## NDEL1, Nuclear distribution protein nudE-like 1, Macaca mulatta [F6T3W7]

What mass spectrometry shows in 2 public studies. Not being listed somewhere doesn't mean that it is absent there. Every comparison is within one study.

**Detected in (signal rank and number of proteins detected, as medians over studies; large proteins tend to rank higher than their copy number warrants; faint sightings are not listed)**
ileocecum	rank 930 of 5300 (1 study)
frontal pole	rank 1400 of 6000 (1 study)
pituitary gland	rank 2400 of 7200 (1 study)
hypothalamus	rank 2300 of 6100 (1 study)
supramarginal gyrus	rank 2500 of 6200 (1 study)
hippocampus	rank 2700 of 5800 (1 study)
superior temporal gyrus	rank 3100 of 6000 (1 study)

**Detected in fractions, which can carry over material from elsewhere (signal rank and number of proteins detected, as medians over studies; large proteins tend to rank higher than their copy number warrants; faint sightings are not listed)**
prefrontal cortex, heat-stable fraction	rank 320 of 1200 (1 study)